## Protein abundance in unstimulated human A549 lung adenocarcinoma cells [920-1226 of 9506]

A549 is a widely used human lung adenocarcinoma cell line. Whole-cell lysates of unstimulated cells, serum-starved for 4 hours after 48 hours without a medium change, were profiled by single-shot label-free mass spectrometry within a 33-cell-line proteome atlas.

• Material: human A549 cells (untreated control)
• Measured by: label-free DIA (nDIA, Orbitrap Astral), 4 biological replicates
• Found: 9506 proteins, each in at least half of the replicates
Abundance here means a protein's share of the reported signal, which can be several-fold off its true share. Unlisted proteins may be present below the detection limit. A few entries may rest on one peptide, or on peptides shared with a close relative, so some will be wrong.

920. RAB6B [Q9NRW1]: 0.019%
921. LARP1 [Q6PKG0]: 0.019%
922. CPNE5 [Q9HCH3]: 0.019%
923. AK3 [Q9UIJ7]: 0.019%
924. SNX1 [Q13596]: 0.019%
925. ATP1A2 [P50993]: 0.019%
926. SCAMP3 [O14828]: 0.019%
927. GOT1 [P17174]: 0.019%
928. POR [P16435]: 0.019%
929. NUDT5 [Q9UKK9]: 0.019%
930. CYRIB [Q9NUQ9]: 0.019%
931. COPE [O14579]: 0.019%
932. NOP2 [P46087]: 0.019%
933. AK1 [P00568]: 0.019%
934. PPM1G [O15355]: 0.019%
935. NFU1 [Q9UMS0]: 0.019%
936. PNPT1 [Q8TCS8]: 0.019%
937. CYC1 [P08574]: 0.019%
938. SH3BGRL [O75368]: 0.019%
939. NAGK [Q9UJ70]: 0.019%
940. NIBAN2 [Q96TA1]: 0.019%
941. RTRAF [Q9Y224]: 0.019%
942. MGST3 [O14880]: 0.019%
943. AHCYL1 [O43865]: 0.019%
944. GRPEL1 [Q9HAV7]: 0.019%
945. UBA2 [Q9UBT2]: 0.019%
946. RBM8A [Q9Y5S9]: 0.019%
947. MAPRE1 [Q15691]: 0.019%
948. PPP2R2A [P63151]: 0.019%
949. CHCHD3 [Q9NX63]: 0.019%
950. MPDU1 [O75352]: 0.019%
951. NLN [Q9BYT8]: 0.019%
952. ELOB [Q15370]: 0.019%
953. SNRNP200 [O75643]: 0.019%
954. SQOR [Q9Y6N5]: 0.019%
955. FAM184B [Q9ULE4]: 0.018%
956. NDUFV2 [P19404]: 0.018%
957. NDUFA13 [Q9P0J0]: 0.018%
958. NDUFA5 [Q16718]: 0.018%
959. HIBADH [P31937]: 0.018%
960. RAB14 [P61106]: 0.018%
961. NDUFA2 [O43678]: 0.018%
962. EBNA1BP2 [Q99848]: 0.018%
963. RECQL [P46063]: 0.018%
964. ATAD3A [Q9NVI7]: 0.018%
965. PSMD8 [P48556]: 0.018%
966. PGAM5 [Q96HS1]: 0.018%
967. ATP5PF [P18859]: 0.018%
968. THRAP3 [Q9Y2W1]: 0.018%
969. DDX50 [Q9BQ39]: 0.018%
970. PCBD1 [P61457]: 0.018%
971. SPCS2 [Q15005]: 0.018%
972. MTPN [P58546]: 0.018%
973. SRSF10 [O75494]: 0.018%
974. AKAP12 [Q02952]: 0.018%
975. AHNAK2 [Q8IVF2]: 0.018%
976. MISP [Q8IVT2]: 0.018%
977. AP2B1 [P63010]: 0.018%
978. SPCS3 [P61009]: 0.018%
979. IPO4 [Q8TEX9]: 0.018%
980. ANP32E [Q9BTT0]: 0.018%
981. CCAR2 [Q8N163]: 0.018%
982. NANS [Q9NR45]: 0.018%
983. SF3A1 [Q15459]: 0.018%
984. APEH [P13798]: 0.018%
985. DHCR7 [Q9UBM7]: 0.018%
986. LHX9 [Q9NQ69]: 0.018%, detected in 3 of 4
987. CNIH4 [Q9P003]: 0.018%
988. CTPS1 [P17812]: 0.018%
989. CYFIP1 [Q7L576]: 0.018%
990. U2AF1 [Q01081]: 0.018%
991. IDH3A [P50213]: 0.018%
992. DYNLL1 [P63167]: 0.018%
993. TRIP13 [Q15645]: 0.018%
994. SRP72 [O76094]: 0.018%
995. PSMD13 [Q9UNM6]: 0.018%
996. VAMP3 [Q15836]: 0.018%
997. SF1 [Q15637]: 0.018%
998. TNPO2 [O14787]: 0.018%
999. GCN1 [Q92616]: 0.018%
1000. RCC1 [P18754]: 0.018%
1001. IGF2BP1 [Q9NZI8]: 0.017%
1002. FKBP2 [P26885]: 0.017%
1003. WDR77 [Q9BQA1]: 0.017%
1004. DCTN2 [Q13561]: 0.017%
1005. PGM5 [Q15124]: 0.017%
1006. ARHGAP1 [Q07960]: 0.017%
1007. PFDN5 [Q99471]: 0.017%
1008. RSU1 [Q15404]: 0.017%
1009. CAPNS2 [Q96L46]: 0.017%
1010. PARD6G [Q9BYG4]: 0.017%
1011. S100A13 [Q99584]: 0.017%
1012. SUMO1 [P63165]: 0.017%
1013. NSFL1C [Q9UNZ2]: 0.017%
1014. UBE2N [P61088]: 0.017%
1015. ACOT7 [O00154]: 0.017%
1016. ITGA3 [P26006]: 0.017%
1017. SDHA [P31040]: 0.017%
1018. SRRT [Q9BXP5]: 0.017%
1019. SLC4A7 [Q9Y6M7]: 0.017%
1020. YES1 [P07947]: 0.017%
1021. TPR [P12270]: 0.017%
1022. FDXR [P22570]: 0.017%
1023. PDXK [O00764]: 0.017%
1024. TOP2B [Q02880]: 0.017%
1025. GCLM [P48507]: 0.017%
1026. DDX27 [Q96GQ7]: 0.017%
1027. ATP5F1E/ATP5F1EP2 [P56381]: 0.017%
1028. ABCF1 [Q8NE71]: 0.017%
1029. TMEM109 [Q9BVC6]: 0.017%
1030. PNN [Q9H307]: 0.017%
1031. TMEM33 [P57088]: 0.017%
1032. SRPRB [Q9Y5M8]: 0.017%
1033. AP2A1 [O95782]: 0.017%
1034. SERPINB6 [P35237]: 0.017%
1035. GNL3 [Q9BVP2]: 0.017%
1036. SLC25A13 [Q9UJS0]: 0.017%
1037. CLPX [O76031]: 0.017%
1038. MRPS34 [P82930]: 0.017%
1039. NIT2 [Q9NQR4]: 0.017%
1040. AP1B1 [Q10567]: 0.017%
1041. NDUFB4 [O95168]: 0.017%
1042. TMOD3 [Q9NYL9]: 0.017%
1043. ANXA7 [P20073]: 0.017%
1044. LBR [Q14739]: 0.017%
1045. SURF4 [O15260]: 0.017%
1046. LSM2 [Q9Y333]: 0.017%
1047. RANGAP1 [P46060]: 0.017%
1048. ATP1B1 [P05026]: 0.017%
1049. CTNND1 [O60716]: 0.017%
1050. ADK [P55263]: 0.017%
1051. CAVIN1 [Q6NZI2]: 0.017%
1052. MSH2 [P43246]: 0.017%
1053. PSMD12 [O00232]: 0.017%
1054. NUP107 [P57740]: 0.017%
1055. PTRHD1 [Q6GMV3]: 0.017%
1056. AGPS [O00116]: 0.017%
1057. LAMP2 [P13473]: 0.017%
1058. TIMM44 [O43615]: 0.016%
1059. ARF5 [P84085]: 0.016%
1060. EIF2S2 [P20042]: 0.016%
1061. SUGT1 [Q9Y2Z0]: 0.016%
1062. PRPF6 [O94906]: 0.016%
1063. NAT10 [Q9H0A0]: 0.016%
1064. EEF1A2 [Q05639]: 0.016%
1065. SLC25A24 [Q6NUK1]: 0.016%
1066. ARL6IP5 [O75915]: 0.016%
1067. ASNS [P08243]: 0.016%
1068. ERGIC1 [Q969X5]: 0.016%
1069. SNRPB2 [P08579]: 0.016%
1070. NAMPT [P43490]: 0.016%
1071. SRP68 [Q9UHB9]: 0.016%
1072. PSMD9 [O00233]: 0.016%
1073. TWF2 [Q6IBS0]: 0.016%
1074. COPG1 [Q9Y678]: 0.016%
1075. IARS2 [Q9NSE4]: 0.016%
1076. ITPA [Q9BY32]: 0.016%
1077. GNAS [Q5JWF2]: 0.016%
1078. PMM2 [O15305]: 0.016%
1079. TIA1 [P31483]: 0.016%
1080. TRIR [Q9BQ61]: 0.016%
1081. LAMP1 [P11279]: 0.016%
1082. DNAJC9 [Q8WXX5]: 0.016%
1083. CPNE3 [O75131]: 0.016%
1084. SUCLG1 [P53597]: 0.016%
1085. HEATR1 [Q9H583]: 0.016%
1086. TARS3 [A2RTX5]: 0.016%
1087. CAT [P04040]: 0.016%
1088. UBQLN2 [Q9UHD9]: 0.016%
1089. GPD2 [P43304]: 0.016%
1090. CLIC4 [Q9Y696]: 0.016%
1091. PDHB [P11177]: 0.016%
1092. DDX18 [Q9NVP1]: 0.016%
1093. TRIM25 [Q14258]: 0.016%
1094. MPST [P25325]: 0.016%
1095. DNM2 [P50570]: 0.016%
1096. RRP12 [Q5JTH9]: 0.016%
1097. KRT19 [P08727]: 0.016%
1098. EML4 [Q9HC35]: 0.016%
1099. NAA50 [Q9GZZ1]: 0.016%
1100. POLDIP2 [Q9Y2S7]: 0.016%
1101. NAPA [P54920]: 0.016%
1102. TCOF1 [Q13428]: 0.016%
1103. ALDH9A1 [P49189]: 0.016%
1104. MRTO4 [Q9UKD2]: 0.016%
1105. VPS4B [O75351]: 0.016%
1106. SMC2 [O95347]: 0.016%
1107. CUTA [O60888]: 0.016%
1108. AP1G1 [O43747]: 0.015%
1109. RTN3 [O95197]: 0.015%
1110. VBP1 [P61758]: 0.015%
1111. BCCIP [Q9P287]: 0.015%
1112. RHEB [Q15382]: 0.015%
1113. MYDGF [Q969H8]: 0.015%
1114. MESD [Q14696]: 0.015%
1115. EIF3M [Q7L2H7]: 0.015%
1116. RRBP1 [Q9P2E9]: 0.015%
1117. SYNE1 [Q8NF91]: 0.015%
1118. GTPBP4 [Q9BZE4]: 0.015%
1119. PALLD [Q8WX93]: 0.015%
1120. TRA2A [Q13595]: 0.015%
1121. LRRC47 [Q8N1G4]: 0.015%
1122. SEC31A [O94979]: 0.015%
1123. MYH14 [Q7Z406]: 0.015%
1124. DUT [P33316]: 0.015%
1125. HTATIP2 [Q9BUP3]: 0.015%
1126. ALDH7A1 [P49419]: 0.015%
1127. SRP54 [P61011]: 0.015%
1128. RPA1 [P27694]: 0.015%
1129. CTNNB1 [P35222]: 0.015%
1130. PBDC1 [Q9BVG4]: 0.015%
1131. PSMB4 [P28070]: 0.015%
1132. EHD3 [Q9NZN3]: 0.015%
1133. PDLIM5 [Q96HC4]: 0.015%
1134. CTNNA1 [P35221]: 0.015%
1135. TFG [Q92734]: 0.015%
1136. PSMF1 [Q92530]: 0.015%
1137. PFKM [P08237]: 0.015%
1138. IGF2BP3 [O00425]: 0.015%
1139. IMPA1 [P29218]: 0.015%
1140. RAB35 [Q15286]: 0.015%
1141. LYPLA1 [O75608]: 0.015%
1142. TPD52 [P55327]: 0.015%
1143. NOLC1 [Q14978]: 0.015%
1144. DDX42 [Q86XP3]: 0.015%
1145. ERLIN2 [O94905]: 0.015%
1146. SRC [P12931]: 0.015%
1147. USO1 [O60763]: 0.015%
1148. SKP1 [P63208]: 0.015%
1149. MANF [P55145]: 0.015%
1150. CARHSP1 [Q9Y2V2]: 0.015%
1151. ARL2 [P36404]: 0.015%
1152. HYOU1 [Q9Y4L1]: 0.015%
1153. REEP5 [Q00765]: 0.015%
1154. MRPS23 [Q9Y3D9]: 0.015%
1155. TES [Q9UGI8]: 0.015%
1156. PGLS [O95336]: 0.015%
1157. AP3B1 [O00203]: 0.015%
1158. BAG6 [P46379]: 0.015%
1159. SCRN1 [Q12765]: 0.015%
1160. PPP1CB [P62140]: 0.015%
1161. RAB18 [Q9NP72]: 0.015%
1162. CAST [P20810]: 0.015%
1163. DKC1 [O60832]: 0.015%
1164. PRKAR2B [P31323]: 0.015%
1165. RBBP4 [Q09028]: 0.015%
1166. PPA2 [Q9H2U2]: 0.015%
1167. HDGFL2 [Q7Z4V5]: 0.015%
1168. TMED2 [Q15363]: 0.015%
1169. SAE1 [Q9UBE0]: 0.015%
1170. TXNDC12 [O95881]: 0.014%
1171. DYNC1LI2 [O43237]: 0.014%
1172. SMC4 [Q9NTJ3]: 0.014%
1173. PFKL [P17858]: 0.014%
1174. CPSF7 [Q8N684]: 0.014%
1175. SDC1 [P18827]: 0.014%
1176. NMT1 [P30419]: 0.014%
1177. ALDH18A1 [P54886]: 0.014%
1178. TNKS1BP1 [Q9C0C2]: 0.014%
1179. SDCBP [O00560]: 0.014%
1180. IPO9 [Q96P70]: 0.014%
1181. HCFC1 [P51610]: 0.014%
1182. MCOLN3 [Q8TDD5]: 0.014%
1183. MTREX [P42285]: 0.014%
1184. SMNDC1 [O75940]: 0.014%
1185. WDR43 [Q15061]: 0.014%
1186. ALDH1B1 [P30837]: 0.014%
1187. TUBA1C [Q9BQE3]: 0.014%
1188. TST [Q16762]: 0.014%
1189. CSDE1 [O75534]: 0.014%
1190. RPL36A [P83881]: 0.014%
1191. COPZ1 [P61923]: 0.014%
1192. LANCL1 [O43813]: 0.014%
1193. CD99 [P14209]: 0.014%
1194. EHD1 [Q9H4M9]: 0.014%
1195. STAU1 [O95793]: 0.014%
1196. TMEM43 [Q9BTV4]: 0.014%
1197. CPOX [P36551]: 0.014%
1198. USP10 [Q14694]: 0.014%
1199. NDUFA8 [P51970]: 0.014%
1200. PDCD10 [Q9BUL8]: 0.014%
1201. MSH6 [P52701]: 0.014%
1202. MAP1B [P46821]: 0.014%
1203. UCK2 [Q9BZX2]: 0.014%
1204. SUCLG2 [Q96I99]: 0.014%
1205. RPA3 [P35244]: 0.014%
1206. SGTA [O43765]: 0.014%
1207. ATP1A3 [P13637]: 0.014%
1208. DDX47 [Q9H0S4]: 0.014%
1209. CARS1 [P49589]: 0.014%
1210. NOP56 [O00567]: 0.014%
1211. NDUFA9 [Q16795]: 0.014%
1212. ELOC [Q15369]: 0.014%
1213. PACSIN2 [Q9UNF0]: 0.014%
1214. S100P [P25815]: 0.014%
1215. CHORDC1 [Q9UHD1]: 0.014%
1216. HEXB [P07686]: 0.014%
1217. HSPA14 [Q0VDF9]: 0.014%
1218. SLC25A1 [P53007]: 0.014%
1219. DYNLRB1 [Q9NP97]: 0.014%
1220. RNPS1 [Q15287]: 0.014%
1221. AGFG1 [P52594]: 0.014%
1222. MTCH2 [Q9Y6C9]: 0.014%
1223. EPS8L2 [Q9H6S3]: 0.014%
1224. QDPR [P09417]: 0.014%
1225. DBNL [Q9UJU6]: 0.014%
1226. NDUFB11 [Q9NX14]: 0.014%